Danio rerio Aldehyde oxidase 6 (aox6) [F1Q5R8]

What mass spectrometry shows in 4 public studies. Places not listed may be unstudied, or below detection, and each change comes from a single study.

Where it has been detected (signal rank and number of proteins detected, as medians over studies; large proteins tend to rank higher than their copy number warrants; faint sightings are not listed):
- gastrointestinal tract; no. 100 of 1700 (1 study)
- gut; no. 230 of 480 (1 study)
- sperm; no. 3200 of 4700 (1 study)

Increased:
- day 14 (stationary phase) vs day 8 (exponential phase) [zebrafish PAC2 embryonic cell line cultured cells]: 2.8x (n=4)
- day 28 (late stationary phase) vs day 4 (early exponential phase) [zebrafish PAC2 embryonic cell line cultured cells]: 3.1x (n=3)
- day 18 (early stationary phase) vs day 7 (mid-exponential phase) [zebrafish PAC2 embryonic cell line cultured cells]: 2.1x (n=3)